# Flagellar radial spoke protein 6 (RSP6), Chlamydomonas reinhardtii

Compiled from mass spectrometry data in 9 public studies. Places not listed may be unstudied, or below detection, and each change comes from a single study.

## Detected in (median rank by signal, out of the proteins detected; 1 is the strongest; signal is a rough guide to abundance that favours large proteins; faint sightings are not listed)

• cultured cells	no. 2100 of 4400 (6 studies, 1600 to 4300)

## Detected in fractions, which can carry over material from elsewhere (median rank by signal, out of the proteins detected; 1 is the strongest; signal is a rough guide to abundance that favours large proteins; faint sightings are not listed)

• cilia	no. 94 of 1000 (2 studies, 73 to 110)
• cultured cells, cilia	no. 200 of 820 (1 study)

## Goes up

• high light for 24 h vs normal light, in Chlamydomonas reinhardtii cells grown photoautotrophically in TP medium (strains CC-124, CC-125 and CC-4375 IFT46::YFP): 1.8-fold (n=12)